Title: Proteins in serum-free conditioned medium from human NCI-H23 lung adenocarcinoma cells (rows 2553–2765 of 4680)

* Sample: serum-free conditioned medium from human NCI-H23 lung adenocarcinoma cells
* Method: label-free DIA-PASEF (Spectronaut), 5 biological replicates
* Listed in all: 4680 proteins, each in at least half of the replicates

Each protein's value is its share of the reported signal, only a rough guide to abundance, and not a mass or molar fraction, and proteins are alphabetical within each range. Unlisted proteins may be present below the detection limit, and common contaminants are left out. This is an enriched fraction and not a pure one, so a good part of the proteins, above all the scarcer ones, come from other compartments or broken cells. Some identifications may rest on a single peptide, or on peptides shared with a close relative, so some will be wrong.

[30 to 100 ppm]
* ABCG2 – Broad substrate specificity ATP-binding cassette transporter ABCG2: known location: cell membrane and apical cell membrane
* ABRAXAS1 – BRCA1-A complex subunit Abraxas 1: known location: nucleus
* AFG2A – ATPase family gene 2 protein homolog A: known location: cytoplasm and mitochondrion
* AGL – Glycogen debranching enzyme: known location: cytoplasm
* AKAP13 – A-kinase anchor protein 13: known location: cytoplasm and cytosol
* AKAP8L – A-kinase anchor protein 8-like: known location: nucleus and pml body
* ALDH1B1 – Aldehyde dehydrogenase X, mitochondrial: known location: mitochondrion
* APPL1 – DCC-interacting protein 13-alpha: known location: early endosome membrane and nucleus
* AQR – RNA helicase aquarius: known location: nucleus and nucleoplasm
* ARFGEF2 – Brefeldin A-inhibited guanine nucleotide-exchange protein 2: known location: cytoplasm and membrane
* ARIH2 – E3 ubiquitin-protein ligase ARIH2: known location: nucleus and cytoplasm
* ARL1 – ADP-ribosylation factor-like protein 1: known location: Golgi and membrane
* ARL2BP – ADP-ribosylation factor-like protein 2-binding protein: known location: cytoplasm and mitochondrion
* ARMC10 – Armadillo repeat-containing protein 10: known location: endoplasmic reticulum and mitochondrion
* ARPIN – Arpin: known location: cell projection and lamellipodium
* ASCC1 – Activating signal cointegrator 1 complex subunit 1: known location: nucleus
* ASRGL1 – Isoaspartyl peptidase/L-asparaginase: known location: cytoplasm
* ATF7IP – Activating transcription factor 7-interacting protein 1: known location: nucleus
* ATP5PF – ATP synthase peripheral stalk subunit F6, mitochondrial: known location: mitochondrion
* ATP6V1D – V-type proton ATPase subunit D: known location: membrane and cytoplasmic vesicle
* ATP6V1H – V-type proton ATPase subunit H: known location: cytoplasmic vesicle and clathrin-coated vesicle membrane
* B3GAT3 – Galactosylgalactosylxylosylprotein 3-beta-glucuronosyltransferase 3: known location: Golgi
* B4GALT3 – Beta-1,4-galactosyltransferase 3: known location: Golgi
* BICD2 – Protein bicaudal D homolog 2: known location: Golgi and cytoplasm
* BOLA1 – BolA-like protein 1: known location: mitochondrion
* BPIFB1 – BPI fold-containing family B member 1: known location: secreted
* BRIX1 – Ribosome biogenesis protein BRX1 homolog: known location: nucleus and nucleolus
* BYSL – Bystin: known location: cytoplasm and nucleus
* C1orf52 – UPF0690 protein C1orf52
* C1QTNF6 – Complement C1q tumor necrosis factor-related protein 6: known location: secreted
* C2orf49 – Ashwin: known location: nucleus
* CACNA2D1 – Voltage-dependent calcium channel subunit alpha-2/delta-1: known location: membrane and cell membrane
* CACTIN – Splicing factor Cactin: known location: nucleus and cytoplasm
* CASTOR1 – Cytosolic arginine sensor for mTORC1 subunit 1: known location: cytoplasm and cytosol
* CAV1 – Caveolin-1: known location: Golgi and cell membrane
* CCDC148 – Coiled-coil domain-containing protein 148
* CDCA3 – Cell division cycle-associated protein 3: known location: cytoplasm and cytosol
* CDK12 – Cyclin-dependent kinase 12: known location: nucleus
* CEP43 – Centrosomal protein 43: known location: cytoplasm and cytoskeleton
* CHCHD4 – Mitochondrial intermembrane space import and assembly protein 40: known location: mitochondrion
* CHCHD5 – Coiled-coil-helix-coiled-coil-helix domain-containing protein 5: known location: mitochondrion
* CHM – Rab proteins geranylgeranyltransferase component A 1: known location: cytoplasm and cytosol
* CILP2 – Cartilage intermediate layer protein 2: known location: secreted and extracellular space
* CLASP1 – CLIP-associating protein 1: known location: cytoplasm and cytoskeleton
* COMMD1 – COMM domain-containing protein 1: known location: nucleus and cytoplasm
* COPG1 – Coatomer subunit gamma-1: known location: cytoplasm and Golgi
* CORO1A – Coronin-1A: known location: cytoplasm and cytoskeleton
* CP – Ceruloplasmin: known location: secreted
* CPNE3 – Copine-3: known location: nucleus and cytoplasm
* CRNKL1 – Crooked neck-like protein 1: known location: nucleus
* CSGALNACT1 – Chondroitin sulfate N-acetylgalactosaminyltransferase 1: known location: Golgi
* CSNK2B – Casein kinase II subunit beta: known location: nucleus
* CSPG5 – Chondroitin sulfate proteoglycan 5: known location: cell membrane and synaptic cell membrane
* CTHRC1 – Collagen triple helix repeat-containing protein 1: known location: secreted and extracellular space
* CTTNBP2NL – CTTNBP2 N-terminal-like protein: known location: cell projection and lamellipodium
* CUL4B – Cullin-4B: known location: cytoplasm and nucleus
* CUL5 – Cullin-5: known location: nucleus
* DCTN4 – Dynactin subunit 4: known location: cytoplasm and cytoskeleton
* DDX10 – Probable ATP-dependent RNA helicase DDX10: known location: cytoplasm and nucleus
* DDX23 – Probable ATP-dependent RNA helicase DDX23: known location: nucleus and chromosome
* DERA – Deoxyribose-phosphate aldolase: known location: cytoplasm and cytoplasmic granule
* DHX36 – ATP-dependent DNA/RNA helicase DHX36: known location: nucleus and cytoplasm
* DHX8 – ATP-dependent RNA helicase DHX8: known location: nucleus
* DLAT – Dihydrolipoyllysine-residue acetyltransferase component of pyruvate dehydrogenase complex, mitochondrial: known location: mitochondrion
* DLGAP4 – Disks large-associated protein 4: known location: membrane
* DNAAF5 – Dynein axonemal assembly factor 5: known location: cytoplasm and dynein axonemal particle
* DNAJC21 – DnaJ homolog subfamily C member 21: known location: cytoplasm and nucleus
* DOCK7 – Dedicator of cytokinesis protein 7: known location: cell projection and axon
* DSP – Desmoplakin: known location: cell junction and desmosome
* DYNC1LI2 – Cytoplasmic dynein 1 light intermediate chain 2: known location: cytoplasm and cytoskeleton
* EFNA5 – Ephrin-A5: known location: cell membrane and membrane
* EIF2B2 – Translation initiation factor eIF2B subunit beta: known location: cytoplasm and cytosol
* EIF2B5 – Translation initiation factor eIF2B subunit epsilon: known location: cytoplasm and cytosol
* EPN1 – Epsin-1: known location: cytoplasm and cell membrane
* EPS15 – Epidermal growth factor receptor substrate 15: known location: cytoplasm and cell membrane
* ERCC6L – DNA excision repair protein ERCC-6-like: known location: chromosome and centromere
* EXOSC1 – Exosome complex component CSL4: known location: nucleus and nucleolus
* FLOT2 – Flotillin-2: known location: cell membrane and membrane
* GABARAP – Gamma-aminobutyric acid receptor-associated protein: known location: cytoplasmic vesicle and autophagosome membrane
* GALC – Galactocerebrosidase: known location: lysosome
* GALNT4 – Polypeptide N-acetylgalactosaminyltransferase 4: known location: Golgi
* GALNT7 – N-acetylgalactosaminyltransferase 7: known location: Golgi
* GAPVD1 – GTPase-activating protein and VPS9 domain-containing protein 1: known location: membrane and endosome
* GIPC1 – PDZ domain-containing protein GIPC1: known location: cytoplasm and membrane
* GNAI1 – Guanine nucleotide-binding protein G(i) subunit alpha-1: known location: nucleus and cytoplasm
* GNB4 – Guanine nucleotide-binding protein subunit beta-4
* GOLGB1 – Golgin subfamily B member 1: known location: Golgi
* GPALPP1 – GPALPP motifs-containing protein 1
* HBS1L – HBS1-like protein: known location: cytoplasm
* HDGFL3 – Hepatoma-derived growth factor-related protein 3: known location: nucleus
* HK2 – Hexokinase-2: known location: mitochondrion and cytoplasm
* HSBP1 – Heat shock factor-binding protein 1: known location: nucleus
* HTRA3 – Serine protease HTRA3: known location: secreted
* ITFG2 – KICSTOR complex protein ITFG2: known location: lysosome
* ITSN1 – Intersectin-1: known location: endomembrane system and synapse
* KCTD5 – BTB/POZ domain-containing protein KCTD5: known location: cytoplasm and cytosol
* KIF11 – Kinesin-like protein KIF11: known location: cytoplasm and cytoskeleton
* KIF1A – Kinesin-like protein KIF1A: known location: cytoplasm and cytoskeleton
* KIF4A – Chromosome-associated kinesin KIF4A: known location: nucleus and cytoplasm
* LIAT1 – Protein LIAT1: known location: nucleus and nucleolus
* LMCD1 – LIM and cysteine-rich domains protein 1: known location: cytoplasm and nucleus
* LRP8 – Low-density lipoprotein receptor-related protein 8: known location: cell membrane and secreted
* LRRC40 – Leucine-rich repeat-containing protein 40
* LTBP2 – Latent-transforming growth factor beta-binding protein 2: known location: secreted and extracellular space
* LUM – Lumican: known location: secreted and extracellular space
* LZIC – Protein LZIC
* MAPK9 – Mitogen-activated protein kinase 9: known location: cytoplasm and nucleus
* METTL16 – RNA N(6)-adenosine-methyltransferase METTL16: known location: nucleus and cytoplasm
* MPZL1 – Myelin protein zero-like protein 1: known location: membrane
* MRE11 – Double-strand break repair protein MRE11: known location: nucleus and chromosome
* MSH6 – DNA mismatch repair protein Msh6: known location: nucleus and chromosome
* MTA1 – Metastasis-associated protein MTA1: known location: nucleus and cytoplasm
* MYO1B – Unconventional myosin-Ib
* NCAPG – Condensin complex subunit 3: known location: nucleus and cytoplasm
* NCBP2 – Nuclear cap-binding protein subunit 2: known location: nucleus and cytoplasm
* NCK1 – SH2/SH3 adapter protein NCK1: known location: cytoplasm and endoplasmic reticulum
* NCK2 – Cytoplasmic protein NCK2: known location: cytoplasm and endoplasmic reticulum
* NCOA7 – Nuclear receptor coactivator 7: known location: nucleus
* NDC80 – Kinetochore protein NDC80 homolog: known location: nucleus and chromosome
* NDUFAF2 – NADH dehydrogenase [ubiquinone] 1 alpha subcomplex assembly factor 2: known location: mitochondrion
* NFASC – Neurofascin: known location: cell membrane and cell junction
* NFKB2 – Nuclear factor NF-kappa-B p100 subunit: known location: nucleus and cytoplasm
* NNMT – Nicotinamide N-methyltransferase: known location: cytoplasm
* NOP16 – Nucleolar protein 16: known location: nucleus and nucleolus
* NPEPL1 – Probable aminopeptidase NPEPL1
* NT5C – 5'(3')-deoxyribonucleotidase, cytosolic type: known location: cytoplasm
* NUDT16 – U8 snoRNA-decapping enzyme: known location: nucleus and nucleoplasm
* NUDT19 – Acyl-coenzyme A diphosphatase NUDT19: known location: peroxisome
* NUFIP2 – FMR1-interacting protein NUFIP2: known location: nucleus and cytoplasm
* OARD1 – ADP-ribose glycohydrolase OARD1: known location: nucleus and nucleoplasm
* OLFM2 – Noelin-2: known location: secreted and synapse
* PATL1 – Protein PAT1 homolog 1: known location: cytoplasm and p-body
* PAWR – PRKC apoptosis WT1 regulator protein: known location: cytoplasm and nucleus
* PCID2 – PCI domain-containing protein 2: known location: cytoplasm and nucleus
* PDCD6 – Programmed cell death protein 6: known location: endoplasmic reticulum and cytoplasmic vesicle
* PLCG1 – 1-phosphatidylinositol 4,5-bisphosphate phosphodiesterase gamma-1: known location: cell projection and lamellipodium
* PM20D2 – Xaa-Arg dipeptidase
* PMPCA – Mitochondrial-processing peptidase subunit alpha: known location: mitochondrion
* POLDIP2 – Polymerase delta-interacting protein 2: known location: mitochondrion and nucleus
* POLR1A – DNA-directed RNA polymerase I subunit RPA1: known location: nucleus and nucleolus
* POLR1D – DNA-directed RNA polymerases I and III subunit RPAC2: known location: nucleus and nucleolus
* POLR2B – DNA-directed RNA polymerase II subunit RPB2: known location: nucleus
* POLR3C – DNA-directed RNA polymerase III subunit RPC3: known location: nucleus
* PPM1F – Protein phosphatase 1F
* PPP1R2 – Protein phosphatase inhibitor 2
* PTPN1 – Tyrosine-protein phosphatase non-receptor type 1: known location: endoplasmic reticulum
* PTPRJ – Receptor-type tyrosine-protein phosphatase eta: known location: cell membrane and cell projection
* QRICH1 – Transcriptional regulator QRICH1: known location: nucleus and cytoplasm
* QSOX2 – Sulfhydryl oxidase 2: known location: membrane and secreted
* RAB22A – Ras-related protein Rab-22A: known location: endosome membrane and cell membrane
* RAB34 – Ras-related protein Rab-34: known location: cytoplasm and Golgi
* RAB3GAP1 – Rab3 GTPase-activating protein catalytic subunit: known location: cytoplasm and endoplasmic reticulum
* RAB8A – Ras-related protein Rab-8A: known location: cell membrane and Golgi
* RAMAC – RNA guanine-N7 methyltransferase activating subunit: known location: nucleus
* RBM22 – Pre-mRNA-splicing factor RBM22: known location: nucleus and cytoplasm
* RBM26 – RNA-binding protein 26
* RBM28 – RNA-binding protein 28: known location: nucleus and nucleolus
* RFC2 – Replication factor C subunit 2: known location: nucleus
* RIOX2 – Ribosomal oxygenase 2: known location: nucleus and nucleolus
* RNF25 – E3 ubiquitin-protein ligase RNF25: known location: cytoplasm
* RPL37A – Large ribosomal subunit protein eL43: known location: cytoplasm
* RPS24 – Small ribosomal subunit protein eS24: known location: cytoplasm and nucleus
* RRBP1 – Ribosome-binding protein 1: known location: endoplasmic reticulum
* RRP7BP/RRP7A – Putative ribosomal RNA-processing protein 7 homolog B
* SAAL1 – Protein SAAL1: known location: nucleus
* SDHA – Succinate dehydrogenase [ubiquinone] flavoprotein subunit, mitochondrial: known location: mitochondrion
* SEC24A – Protein transport protein Sec24A: known location: cytoplasmic vesicle and copii-coated vesicle membrane
* SEH1L – Nucleoporin SEH1: known location: chromosome and centromere
* SGTB – Small glutamine-rich tetratricopeptide repeat-containing protein beta
* SIAE – Sialate O-acetylesterase: known location: lysosome and cytoplasm
* SIN3A – Paired amphipathic helix protein Sin3a: known location: nucleus and nucleolus
* SLC25A3 – Solute carrier family 25 member 3: known location: mitochondrion
* SLC2A1 – Solute carrier family 2, facilitated glucose transporter member 1: known location: cell membrane and melanosome
* SLC7A6 – Y+L amino acid transporter 2: known location: cell membrane
* SPARC – SPARC: known location: secreted and extracellular space
* SPINT2 – Kunitz-type protease inhibitor 2: known location: cell membrane and cytoplasm
* SPON1 – Spondin-1: known location: secreted and extracellular space
* SRPK1 – SRSF protein kinase 1: known location: cytoplasm and nucleus
* SRPRB – Signal recognition particle receptor subunit beta: known location: endoplasmic reticulum
* SSNA1 – Microtubule nucleation factor SSNA1: known location: nucleus and cytoplasm
* STK3 – Serine/threonine-protein kinase 3: known location: cytoplasm and nucleus
* STRN4 – Striatin-4: known location: cytoplasm
* STX5 – Syntaxin-5: known location: endoplasmic reticulum and Golgi
* SUGP1 – SURP and G-patch domain-containing protein 1: known location: nucleus
* SUPT6H – Transcription elongation factor SPT6: known location: nucleus
* TAF15 – TATA-binding protein-associated factor 2N: known location: nucleus and cytoplasm
* TAOK1 – Serine/threonine-protein kinase TAO1: known location: cytoplasm
* TBL1XR1 – F-box-like/WD repeat-containing protein TBL1XR1: known location: nucleus
* THOC1 – THO complex subunit 1: known location: nucleus and nucleoplasm
* THOC2 – THO complex subunit 2: known location: nucleus and cytoplasm
* THOC5 – THO complex subunit 5: known location: nucleus and cytoplasm
* THUMPD3 – tRNA (guanine(6)-N(2))-methyltransferase THUMP3: known location: cytoplasm
* TIMELESS – Protein timeless homolog: known location: nucleus and chromosome
* TMBIM1 – Protein lifeguard 3: known location: membrane and lysosome
* TOR1AIP1 – Torsin-1A-interacting protein 1: known location: nucleus
* TPBG – Trophoblast glycoprotein: known location: cell membrane
* TPP2 – Tripeptidyl-peptidase 2: known location: cytoplasm and nucleus
* TRMT5 – tRNA (guanine(37)-N(1))-methyltransferase: known location: mitochondrion and nucleus
* TSG101 – Tumor susceptibility gene 101 protein: known location: cytoplasm and early endosome membrane
* TSPAN4 – Tetraspanin-4: known location: cell membrane
* TTC19 – Tetratricopeptide repeat protein 19, mitochondrial: known location: mitochondrion
* UNC45A – Protein unc-45 homolog A: known location: cytoplasm and perinuclear region
* URI1 – Unconventional prefoldin RPB5 interactor 1: known location: nucleus and cytoplasm
* USP10 – Ubiquitin carboxyl-terminal hydrolase 10: known location: cytoplasm and nucleus
* VAMP3 – Vesicle-associated membrane protein 3: known location: early endosome membrane and recycling endosome membrane
* WASL – Actin nucleation-promoting factor WASL: known location: cytoplasm and cytoskeleton
* WDR45B – WD repeat domain phosphoinositide-interacting protein 3: known location: preautophagosomal structure and lysosome
* WDR75 – WD repeat-containing protein 75: known location: nucleus and nucleolus
* XYLT2 – Xylosyltransferase 2: known location: Golgi and secreted
* YJU2 – Splicing factor YJU2: known location: nucleus
* ZC3H11A – Zinc finger CCCH domain-containing protein 11A: known location: nucleus
* ZNF638 – Zinc finger protein 638: known location: nucleus
* ZNF830 – Zinc finger protein 830: known location: nucleus and chromosome